Danio rerio parp12a, Poly (ADP-ribose) polymerase family, member 12a

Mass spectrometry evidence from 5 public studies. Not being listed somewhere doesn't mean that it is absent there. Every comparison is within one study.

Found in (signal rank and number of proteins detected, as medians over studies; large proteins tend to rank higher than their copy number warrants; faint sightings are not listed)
* sperm [rank 1900 of 4700 (1 study)]
* liver [rank 2400 of 5200 (1 study)]
* embryo [rank 2300 of 3800 (1 study)]
* atrium [rank 3600 of 5300 (1 study)]

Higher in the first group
* day 14 (stationary phase) vs day 8 (exponential phase) [zebrafish PAC2 embryonic cell line cultured cells]: 1.7-fold (n=4)
* day 28 (late stationary phase) vs day 4 (early exponential phase) [zebrafish PAC2 embryonic cell line cultured cells]: 2.2-fold (n=3)
* day 18 (early stationary phase) vs day 7 (mid-exponential phase) [zebrafish PAC2 embryonic cell line cultured cells]: 1.9-fold (n=3)